# Golgi associated, gamma adaptin ear containing, ARF binding protein 1 (Gga1), Rattus norvegicus [A0A8I6GLY6]

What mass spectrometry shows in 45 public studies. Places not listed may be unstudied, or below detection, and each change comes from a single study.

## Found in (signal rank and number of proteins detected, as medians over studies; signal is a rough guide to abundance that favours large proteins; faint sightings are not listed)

NR8383 cells	no. 1400 of 6000 (1 study)
submandibular gland	no. 1400 of 4700 (1 study)
neurointermediate lobe of pituitary	no. 1800 of 7400 (2 studies, 1600 to 2000)
brain	no. 1600 of 5200 (2 studies, 1500 to 1600)
INS-1E cells	no. 2200 of 10000 (1 study)
spinal cord	no. 1900 of 6700 (2 studies, 1300 to 2400)
trigeminal ganglion	no. 1800 of 4800 (1 study)
cerebellum molecular layer	no. 1900 of 5100 (1 study)
cultured neuronal cells	no. 2100 of 6300 (1 study)
cerebellar white matter	no. 1900 of 4900 (1 study)
visual cortex	no. 1300 of 1900 (1 study)
hippocampus	no. 2300 of 5600 (5 studies, 1700 to 2700)
nucleus accumbens	no. 2400 of 5900 (2 studies, 2300 to 2500)
medial prefrontal cortex	no. 2100 of 4500 (1 study)
primitive heart tube	no. 2700 of 7100 (1 study)
liver	no. 2200 of 4600 (3 studies, 2100 to 3600)
PC12 cells	no. 2000 of 3900 (1 study)
prostate	no. 2000 of 3900 (1 study)
lung	no. 2900 of 7600 (2 studies, 2800 to 3000)
kidney	no. 2900 of 7300 (3 studies, 2300 to 3400)
medial amygdala	no. 2300 of 4500 (1 study)
cortical neurons	no. 2300 of 4700 (1 study)
RCS cells	no. 2100 of 3400 (1 study)
INS-1 cells	no. 2500 of 5000 (1 study)
heart	no. 2700 of 5500 (4 studies, 2400 to 2900)
thymus	no. 2300 of 3800 (1 study)
left ventricle	no. 2700 of 5400 (1 study)
right atrium	no. 2800 of 5700 (1 study)
left atrium	no. 2900 of 5600 (1 study)
heart left ventricle	no. 2400 of 3900 (1 study)
right ventricle	no. 2800 of 5300 (1 study)
cardiomyocytes	no. 2900 of 5500 (1 study)
oligodendrocyte precursor cells	no. 2300 of 3400 (1 study)
heart primordium	no. 3400 of 7200 (1 study)
frontal cortex	no. 3100 of 5800 (2 studies, 3000 to 3300)
cerebral cortex	no. 2700 of 3900 (1 study)
atrial cardiomyocytes	no. 3000 of 4400 (1 study)
testis	no. 3800 of 5600 (1 study)
bone marrow mesenchymal stromal cells	no. 4400 of 7300 (1 study)

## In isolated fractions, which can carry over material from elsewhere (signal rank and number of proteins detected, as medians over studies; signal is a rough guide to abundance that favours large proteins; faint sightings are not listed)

INS-1E cells, cytoplasm	no. 1000 of 6800 (1 study)

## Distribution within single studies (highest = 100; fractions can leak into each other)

fractions of INS-1E cells: cytoplasm 100, whole 30, nucleus 3, membranes 2

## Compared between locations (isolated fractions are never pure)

cytoplasm vs total lysate, in Rattus norvegicus INS-1E cells: 2.5x higher (n=3)
membrane fraction vs total lysate, in Rattus norvegicus INS-1E cells: 20x lower (n=3)
nucleus vs total lysate, in Rattus norvegicus INS-1E cells: 8.5x lower (n=3)